LOC106587268 (B-cadherin-like) in Salmo salar

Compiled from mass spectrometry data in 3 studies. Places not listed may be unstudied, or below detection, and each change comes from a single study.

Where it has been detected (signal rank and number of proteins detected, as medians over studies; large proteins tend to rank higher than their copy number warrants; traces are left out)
blood serum — rank 140 of 440 (1 study)
pituitary gland — rank 1100 of 9400 (1 study)
blood plasma — rank 230 of 370 (1 study)
telencephalon — rank 2700 of 9700 (1 study)
medulla oblongata — rank 3100 of 9100 (1 study)
cerebellum — rank 3400 of 9300 (1 study)
optic tectum — rank 3900 of 9400 (1 study)